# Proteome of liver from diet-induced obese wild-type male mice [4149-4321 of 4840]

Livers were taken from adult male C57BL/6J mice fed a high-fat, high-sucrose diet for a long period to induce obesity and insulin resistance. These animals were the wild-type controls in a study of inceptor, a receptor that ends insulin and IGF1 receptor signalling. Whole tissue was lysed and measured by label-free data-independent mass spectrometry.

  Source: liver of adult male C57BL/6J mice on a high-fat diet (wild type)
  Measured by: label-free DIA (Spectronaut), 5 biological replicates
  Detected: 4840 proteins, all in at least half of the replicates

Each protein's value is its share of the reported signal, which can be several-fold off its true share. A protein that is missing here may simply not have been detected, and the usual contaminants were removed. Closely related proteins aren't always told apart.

{"rank": 4149, "gene": "Rrp7a", "name": "Ribosomal RNA-processing protein 7 homolog A", "amount (ppm)": 7.2}
{"rank": 4150, "gene": "Ghitm", "name": "Growth hormone-inducible transmembrane protein", "amount (ppm)": 7.2}
{"rank": 4151, "gene": "Atg16l1", "name": "Autophagy-related protein 16-1", "amount (ppm)": 7.2}
{"rank": 4152, "gene": "Cux1", "name": "Homeobox protein cut-like 1", "amount (ppm)": 7.2}
{"rank": 4153, "gene": "Ythdf1", "name": "YTH domain-containing family protein 1", "amount (ppm)": 7.2}
{"rank": 4154, "gene": "Mknk1", "name": "MAP kinase-interacting serine/threonine-protein kinase 1", "amount (ppm)": 7.2}
{"rank": 4155, "gene": "Gnas", "name": "Guanine nucleotide-binding protein G(s) subunit alpha isoforms XLas", "amount (ppm)": 7.1}
{"rank": 4156, "gene": "Rcn1", "name": "Reticulocalbin-1", "amount (ppm)": 7.1}
{"rank": 4157, "gene": "Ntmt1", "name": "N-terminal Xaa-Pro-Lys N-methyltransferase 1", "amount (ppm)": 7.1}
{"rank": 4158, "gene": "Ptk2b", "name": "Protein-tyrosine kinase 2-beta", "amount (ppm)": 7.1}
{"rank": 4159, "gene": "Bin2", "name": "Bridging integrator 2", "amount (ppm)": 7.1}
{"rank": 4160, "gene": "Braf", "name": "Serine/threonine-protein kinase B-raf", "amount (ppm)": 7.1}
{"rank": 4161, "gene": "Eif2b5", "name": "Translation initiation factor eIF2B subunit epsilon", "amount (ppm)": 7.1}
{"rank": 4162, "gene": "Dstyk", "name": "Dual serine/threonine and tyrosine protein kinase", "amount (ppm)": 7.1}
{"rank": 4163, "gene": "Uhrf1bp1", "name": "Chorein_N domain-containing protein", "amount (ppm)": 7.1}
{"rank": 4164, "gene": "Tut4", "name": "Terminal uridylyltransferase 4", "amount (ppm)": 7}
{"rank": 4165, "gene": "Parp10", "name": "Protein mono-ADP-ribosyltransferase PARP10", "amount (ppm)": 7}
{"rank": 4166, "gene": "Abcc9", "name": "ATP-binding cassette sub-family C member 9", "amount (ppm)": 7}
{"rank": 4167, "gene": "Exd2", "name": "Exonuclease 3'-5' domain-containing protein 2", "amount (ppm)": 7}
{"rank": 4168, "gene": "Coro2a", "name": "Coronin-2A", "amount (ppm)": 7}
{"rank": 4169, "gene": "Elac2", "name": "Zinc phosphodiesterase ELAC protein 2", "amount (ppm)": 7}
{"rank": 4170, "gene": "Gpaa1", "name": "GPI-anchor transamidase component GPAA1", "amount (ppm)": 7}
{"rank": 4171, "gene": "Ccdc6", "name": "Coiled-coil domain-containing protein 6", "amount (ppm)": 7}
{"rank": 4172, "gene": "Ppp1r11", "name": "E3 ubiquitin-protein ligase PPP1R11", "amount (ppm)": 7}
{"rank": 4173, "gene": "Mtss1", "name": "Protein MTSS 1", "amount (ppm)": 7}
{"rank": 4174, "gene": "Ddx18", "name": "ATP-dependent RNA helicase DDX18", "amount (ppm)": 7}
{"rank": 4175, "gene": "Samd4b", "name": "Protein Smaug homolog 2", "amount (ppm)": 7}
{"rank": 4176, "gene": "Sgpp1", "name": "Sphingosine-1-phosphate phosphatase 1", "amount (ppm)": 7}
{"rank": 4177, "gene": "Csrp2", "name": "Cysteine and glycine-rich protein 2", "amount (ppm)": 6.9}
{"rank": 4178, "gene": "Pde3b", "name": "cGMP-inhibited 3',5'-cyclic phosphodiesterase 3B", "amount (ppm)": 6.9}
{"rank": 4179, "gene": "Tbc1d4", "name": "TBC1 domain family member 4", "amount (ppm)": 6.9}
{"rank": 4180, "gene": "F10", "name": "Coagulation factor X", "amount (ppm)": 6.9}
{"rank": 4181, "gene": "Gpcpd1", "name": "Glycerophosphocholine phosphodiesterase GPCPD1", "amount (ppm)": 6.9}
{"rank": 4182, "gene": "Virma", "name": "Protein virilizer homolog", "amount (ppm)": 6.9}
{"rank": 4183, "gene": "Tax1bp1", "name": "Tax1-binding protein 1 homolog", "amount (ppm)": 6.9}
{"rank": 4184, "gene": "Rapgef4", "name": "Rap guanine nucleotide exchange factor 4", "amount (ppm)": 6.9}
{"rank": 4185, "gene": "Glyr1", "name": "Isoform of Q922P9, Glyoxylate reductase 1 homolog", "amount (ppm)": 6.9}
{"rank": 4186, "gene": "Trip6", "name": "Thyroid receptor-interacting protein 6", "amount (ppm)": 6.9}
{"rank": 4187, "gene": "Znf622", "name": "Cytoplasmic 60S subunit biogenesis factor ZNF622", "amount (ppm)": 6.9}
{"rank": 4188, "gene": "Golga5", "name": "Golgin subfamily A member 5", "amount (ppm)": 6.8}
{"rank": 4189, "gene": "Als2", "name": "Alsin", "amount (ppm)": 6.8}
{"rank": 4190, "gene": "Bltp3b", "name": "Bridge-like lipid transfer protein family member 3B", "amount (ppm)": 6.8}
{"rank": 4191, "gene": "Esf1", "name": "ESF1 homolog", "amount (ppm)": 6.8}
{"rank": 4192, "gene": "Rwdd4", "name": "RWD domain-containing protein 4", "amount (ppm)": 6.8}
{"rank": 4193, "gene": "C1s1", "name": "Complement C1s-1 subcomponent", "amount (ppm)": 6.8}
{"rank": 4194, "gene": "Slu7", "name": "Pre-mRNA-splicing factor SLU7", "amount (ppm)": 6.8}
{"rank": 4195, "gene": "Rint1", "name": "RAD50-interacting protein 1", "amount (ppm)": 6.8}
{"rank": 4196, "gene": "Gps1", "name": "Isoform of Q99LD4, COP9 signalosome complex subunit 1", "amount (ppm)": 6.8}
{"rank": 4197, "gene": "Cd300ld3", "name": "CMRF35-like molecule 3", "amount (ppm)": 6.8}
{"rank": 4198, "gene": "Tbc1d22a", "name": "TBC1 domain family member 22A", "amount (ppm)": 6.8}
{"rank": 4199, "gene": "Elp5", "name": "Elongator complex protein 5", "amount (ppm)": 6.8}
{"rank": 4200, "gene": "Mesd", "name": "LRP chaperone MESD", "amount (ppm)": 6.8}
{"rank": 4201, "gene": "Rps6kb1", "name": "Ribosomal protein S6 kinase beta-1", "amount (ppm)": 6.8}
{"rank": 4202, "gene": "Fam83h", "name": "Protein FAM83H", "amount (ppm)": 6.7}
{"rank": 4203, "gene": "Plpp6", "name": "Polyisoprenoid diphosphate/phosphate phosphohydrolase PLPP6", "amount (ppm)": 6.7}
{"rank": 4204, "gene": "Slc27a4", "name": "Long-chain fatty acid transport protein 4", "amount (ppm)": 6.7}
{"rank": 4205, "gene": "Esrp2", "name": "Epithelial splicing regulatory protein 2", "amount (ppm)": 6.7}
{"rank": 4206, "gene": "Aqr", "name": "RNA helicase aquarius", "amount (ppm)": 6.7}
{"rank": 4207, "gene": "Abca1", "name": "Phospholipid-transporting ATPase ABCA1", "amount (ppm)": 6.7}
{"rank": 4208, "gene": "Lamb2", "name": "Laminin subunit beta-2", "amount (ppm)": 6.7}
{"rank": 4209, "gene": "Brd3", "name": "Bromodomain-containing protein 3", "amount (ppm)": 6.7}
{"rank": 4210, "gene": "Trim14", "name": "Tripartite motif-containing protein 14", "amount (ppm)": 6.7}
{"rank": 4211, "gene": "Ero1b", "name": "ERO1-like protein beta", "amount (ppm)": 6.7}
{"rank": 4212, "gene": "Usp24", "name": "Ubiquitin carboxyl-terminal hydrolase 24", "amount (ppm)": 6.7}
{"rank": 4213, "gene": "Armh3", "name": "Armadillo-like helical domain-containing protein 3", "amount (ppm)": 6.6}
{"rank": 4214, "gene": "Mthfs", "name": "5-formyltetrahydrofolate cyclo-ligase", "amount (ppm)": 6.6}
{"rank": 4215, "gene": "Pls1", "name": "Plastin-1", "amount (ppm)": 6.6}
{"rank": 4216, "gene": "Hs1bp3", "name": "HCLS1-binding protein 3", "amount (ppm)": 6.6}
{"rank": 4217, "gene": "Rbbp6", "name": "E3 ubiquitin-protein ligase RBBP6", "amount (ppm)": 6.6}
{"rank": 4218, "gene": "Phf2", "name": "Lysine-specific demethylase PHF2", "amount (ppm)": 6.6}
{"rank": 4219, "gene": "Stab1", "name": "Stabilin-1", "amount (ppm)": 6.6}
{"rank": 4220, "gene": "Prkci", "name": "Protein kinase C iota type", "amount (ppm)": 6.6}
{"rank": 4221, "gene": "Prg2", "name": "Bone marrow proteoglycan", "amount (ppm)": 6.6}
{"rank": 4222, "gene": "Ifi204", "name": "Interferon-activable protein 204", "amount (ppm)": 6.6}
{"rank": 4223, "gene": "Vps16", "name": "Vacuolar protein sorting-associated protein 16 homolog", "amount (ppm)": 6.6}
{"rank": 4224, "gene": "Lzic", "name": "Protein LZIC", "amount (ppm)": 6.6}
{"rank": 4225, "gene": "Cpsf2", "name": "Cleavage and polyadenylation specificity factor subunit 2", "amount (ppm)": 6.5}
{"rank": 4226, "gene": "Igkv6-13", "name": "Ig-like domain-containing protein", "amount (ppm)": 6.5}
{"rank": 4227, "gene": "Nol8", "name": "Nucleolar protein 8", "amount (ppm)": 6.5}
{"rank": 4228, "gene": "Lad1", "name": "Ladinin-1", "amount (ppm)": 6.5}
{"rank": 4229, "gene": "Wipf2", "name": "WAS/WASL-interacting protein family member 2", "amount (ppm)": 6.5}
{"rank": 4230, "gene": "Ppp2r2d", "name": "Serine/threonine-protein phosphatase 2A 55 kDa regulatory subunit B delta isoform", "amount (ppm)": 6.5}
{"rank": 4231, "gene": "Osbpl3", "name": "Oxysterol-binding protein-related protein 3", "amount (ppm)": 6.5}
{"rank": 4232, "gene": "Tacc2", "name": "Isoform of Q9JJG0, TACC_C domain-containing protein", "amount (ppm)": 6.4}
{"rank": 4233, "gene": "Nom1", "name": "Nucleolar MIF4G domain-containing protein 1", "amount (ppm)": 6.4}
{"rank": 4234, "gene": "Hbq1b", "name": "GLOBIN domain-containing protein", "amount (ppm)": 6.4}
{"rank": 4235, "gene": "Ubxn4", "name": "UBX domain-containing protein 4", "amount (ppm)": 6.4}
{"rank": 4236, "gene": "Tns2", "name": "Tensin-2", "amount (ppm)": 6.4}
{"rank": 4237, "gene": "Skic2", "name": "Superkiller complex protein 2", "amount (ppm)": 6.4}
{"rank": 4238, "gene": "Commd6", "name": "COMM domain-containing protein 6", "amount (ppm)": 6.4}
{"rank": 4239, "gene": "Parp12", "name": "Protein mono-ADP-ribosyltransferase PARP12", "amount (ppm)": 6.4}
{"rank": 4240, "gene": "Rbm3", "name": "RNA-binding protein 3", "amount (ppm)": 6.4}
{"rank": 4241, "gene": "Npl", "name": "N-acetylneuraminate lyase", "amount (ppm)": 6.4}
{"rank": 4242, "gene": "Abi1", "name": "Abl interactor 1", "amount (ppm)": 6.3}
{"rank": 4243, "gene": "Nf2", "name": "Merlin", "amount (ppm)": 6.3}
{"rank": 4244, "gene": "Elp4", "name": "Elongator complex protein 4", "amount (ppm)": 6.3}
{"rank": 4245, "gene": "Prkaa2", "name": "5'-AMP-activated protein kinase catalytic subunit alpha-2", "amount (ppm)": 6.3}
{"rank": 4246, "gene": "Smap1", "name": "Stromal membrane-associated protein 1", "amount (ppm)": 6.3}
{"rank": 4247, "gene": "Srxn1", "name": "Sulfiredoxin-1", "amount (ppm)": 6.3}
{"rank": 4248, "gene": "Wdr33", "name": "pre-mRNA 3' end processing protein WDR33", "amount (ppm)": 6.3}
{"rank": 4249, "gene": "Bag4", "name": "BAG family molecular chaperone regulator 4", "amount (ppm)": 6.3}
{"rank": 4250, "gene": "Acmsd", "name": "2-amino-3-carboxymuconate-6-semialdehyde decarboxylase", "amount (ppm)": 6.3}
{"rank": 4251, "gene": "Mepce", "name": "7SK snRNA methylphosphate capping enzyme", "amount (ppm)": 6.2}
{"rank": 4252, "gene": "F8a1", "name": "40-kDa huntingtin-associated protein", "amount (ppm)": 6.2}
{"rank": 4253, "gene": "Csnk1a1", "name": "Casein kinase I isoform alpha", "amount (ppm)": 6.2}
{"rank": 4254, "gene": "R3hdm1", "name": "R3H domain-containing 1", "amount (ppm)": 6.2}
{"rank": 4255, "gene": "Gucy1b1", "name": "Guanylate cyclase soluble subunit beta-1", "amount (ppm)": 6.2}
{"rank": 4256, "gene": "Ddx50", "name": "ATP-dependent RNA helicase DDX50", "amount (ppm)": 6.2}
{"rank": 4257, "gene": "Dnaja4", "name": "DnaJ homolog subfamily A member 4", "amount (ppm)": 6.2}
{"rank": 4258, "gene": "Tmem259", "name": "Membralin", "amount (ppm)": 6.2}
{"rank": 4259, "gene": "Erg28", "name": "Ergosterol biosynthetic protein 28 homolog", "amount (ppm)": 6.2}
{"rank": 4260, "gene": "Cav1", "name": "Caveolin-1", "amount (ppm)": 6.1}
{"rank": 4261, "gene": "Pigk", "name": "GPI-anchor transamidase", "amount (ppm)": 6.1}
{"rank": 4262, "gene": "Mrpl42", "name": "Large ribosomal subunit protein mL42", "amount (ppm)": 6.1}
{"rank": 4263, "gene": "Terf2ip", "name": "Telomeric repeat-binding factor 2-interacting protein 1", "amount (ppm)": 6.1}
{"rank": 4264, "gene": "Trappc6b", "name": "Trafficking protein particle complex subunit 6B", "amount (ppm)": 6.1}
{"rank": 4265, "gene": "Pfdn5", "name": "Prefoldin subunit 5", "amount (ppm)": 6.1}
{"rank": 4266, "gene": "Pgap1", "name": "GPI inositol-deacylase", "amount (ppm)": 6.1}
{"rank": 4267, "gene": "Ggt5", "name": "Glutathione hydrolase 5 proenzyme", "amount (ppm)": 6.1}
{"rank": 4268, "gene": "Dtna", "name": "Dystrobrevin alpha", "amount (ppm)": 6.1}
{"rank": 4269, "gene": "Abhd3", "name": "Phospholipase ABHD3", "amount (ppm)": 6.1}
{"rank": 4270, "gene": "Csnk2a2", "name": "Casein kinase II subunit alpha'", "amount (ppm)": 6.1}
{"rank": 4271, "gene": "Ncoa5", "name": "Nuclear receptor coactivator 5", "amount (ppm)": 6.1}
{"rank": 4272, "gene": "Naa25", "name": "N-alpha-acetyltransferase 25, NatB auxiliary subunit", "amount (ppm)": 6}
{"rank": 4273, "gene": "Tnip1", "name": "TNFAIP3-interacting protein 1", "amount (ppm)": 6}
{"rank": 4274, "gene": "Ep400", "name": "E1A-binding protein p400", "amount (ppm)": 6}
{"rank": 4275, "gene": "Cwf19l1", "name": "CWF19-like protein 1", "amount (ppm)": 6}
{"rank": 4276, "gene": "Akap12", "name": "A-kinase anchor protein 12", "amount (ppm)": 6}
{"rank": 4277, "gene": "Ogfod2", "name": "2-oxoglutarate and iron-dependent oxygenase domain-containing protein 2", "amount (ppm)": 6}
{"rank": 4278, "gene": "Papss1", "name": "Bifunctional 3'-phosphoadenosine 5'-phosphosulfate synthase 1", "amount (ppm)": 6}
{"rank": 4279, "gene": "Ppm1f", "name": "Protein phosphatase 1F", "amount (ppm)": 6}
{"rank": 4280, "gene": "Mrpl4", "name": "Large ribosomal subunit protein uL4m", "amount (ppm)": 6}
{"rank": 4281, "gene": "Arfgef1", "name": "Brefeldin A-inhibited guanine nucleotide-exchange protein 1", "amount (ppm)": 6}
{"rank": 4282, "gene": "Fat1", "name": "Isoform of A0A1L1SQU7, FAT atypical cadherin 1", "amount (ppm)": 6}
{"rank": 4283, "gene": "Rab11fip2", "name": "Rab11 family-interacting protein 2", "amount (ppm)": 6}
{"rank": 4284, "gene": "Slc22a7", "name": "Solute carrier family 22 member 7", "amount (ppm)": 6}
{"rank": 4285, "gene": "Rpusd4", "name": "Pseudouridylate synthase RPUSD4, mitochondrial", "amount (ppm)": 6}
{"rank": 4286, "gene": "Itpk1", "name": "Inositol-tetrakisphosphate 1-kinase", "amount (ppm)": 6}
{"rank": 4287, "gene": "Bfar", "name": "Bifunctional apoptosis regulator", "amount (ppm)": 5.9}
{"rank": 4288, "gene": "Dysf", "name": "Dysferlin", "amount (ppm)": 5.9}
{"rank": 4289, "gene": "Nsun4", "name": "5-cytosine rRNA methyltransferase NSUN4", "amount (ppm)": 5.9}
{"rank": 4290, "gene": "Mien1", "name": "Migration and invasion enhancer 1", "amount (ppm)": 5.9}
{"rank": 4291, "gene": "Atad2b", "name": "Bromo domain-containing protein", "amount (ppm)": 5.9}
{"rank": 4292, "gene": "Mrpl43", "name": "Isoform of Q99N89, L51_S25_CI-B8 domain-containing protein", "amount (ppm)": 5.9}
{"rank": 4293, "gene": "Gabarapl2", "name": "Gamma-aminobutyric acid receptor-associated protein-like 2", "amount (ppm)": 5.9}
{"rank": 4294, "gene": "Ctbp1", "name": "C-terminal-binding protein 1", "amount (ppm)": 5.9}
{"rank": 4295, "gene": "Slc20a2", "name": "Sodium-dependent phosphate transporter 2", "amount (ppm)": 5.9}
{"rank": 4296, "gene": "Pkn2", "name": "Serine/threonine-protein kinase N2", "amount (ppm)": 5.9}
{"rank": 4297, "gene": "Abhd10", "name": "Palmitoyl-protein thioesterase ABHD10, mitochondrial", "amount (ppm)": 5.8}
{"rank": 4298, "gene": "Rrp1", "name": "Ribosomal RNA processing protein 1 homolog A", "amount (ppm)": 5.8}
{"rank": 4299, "gene": "Rb1cc1", "name": "RB1-inducible coiled-coil protein 1", "amount (ppm)": 5.8}
{"rank": 4300, "gene": "Klkb1", "name": "Plasma kallikrein", "amount (ppm)": 5.8}
{"rank": 4301, "gene": "Scfd2", "name": "Sec1 family domain-containing protein 2", "amount (ppm)": 5.8}
{"rank": 4302, "gene": "Lemd3", "name": "Inner nuclear membrane protein Man1", "amount (ppm)": 5.8}
{"rank": 4303, "gene": "Atp7b", "name": "Copper-transporting ATPase 2", "amount (ppm)": 5.8}
{"rank": 4304, "gene": "2310061I04Rik", "name": "Isoform of B8JJ69, RIKEN cDNA 2310061I04 gene", "amount (ppm)": 5.8}
{"rank": 4305, "gene": "Pals1", "name": "Protein PALS1", "amount (ppm)": 5.8}
{"rank": 4306, "gene": "Cc2d1b", "name": "Coiled-coil and C2 domain-containing protein 1B", "amount (ppm)": 5.8}
{"rank": 4307, "gene": "Polr2b", "name": "DNA-directed RNA polymerase II subunit RPB2", "amount (ppm)": 5.8}
{"rank": 4308, "gene": "Arhgef5", "name": "Rho guanine nucleotide exchange factor 5", "amount (ppm)": 5.7}
{"rank": 4309, "gene": "Ppil4", "name": "Peptidyl-prolyl cis-trans isomerase-like 4", "amount (ppm)": 5.7}
{"rank": 4310, "gene": "Mtr", "name": "Methionine synthase", "amount (ppm)": 5.7}
{"rank": 4311, "gene": "Acsl3", "name": "Fatty acid CoA ligase Acsl3", "amount (ppm)": 5.7}
{"rank": 4312, "gene": "Gnpda1", "name": "Glucosamine-6-phosphate deaminase 1", "amount (ppm)": 5.7}
{"rank": 4313, "gene": "Hectd4", "name": "HECT domain-containing protein", "amount (ppm)": 5.7}
{"rank": 4314, "gene": "Hopx", "name": "Homeodomain-only protein", "amount (ppm)": 5.7}
{"rank": 4315, "gene": "Lsm14b", "name": "Isoform of Q8CGC4, Protein LSM14 homolog B", "amount (ppm)": 5.7}
{"rank": 4316, "gene": "Slc4a2", "name": "Anion exchange protein 2", "amount (ppm)": 5.7}
{"rank": 4317, "gene": "Fig4", "name": "Polyphosphoinositide phosphatase", "amount (ppm)": 5.7}
{"rank": 4318, "gene": "Rpp25l", "name": "Ribonuclease P protein subunit p25-like protein", "amount (ppm)": 5.7}
{"rank": 4319, "gene": "Prepl", "name": "Prolyl endopeptidase-like", "amount (ppm)": 5.7}
{"rank": 4320, "gene": "Znf598", "name": "E3 ubiquitin-protein ligase ZNF598", "amount (ppm)": 5.6}
{"rank": 4321, "gene": "Fyn", "name": "Tyrosine-protein kinase Fyn", "amount (ppm)": 5.6}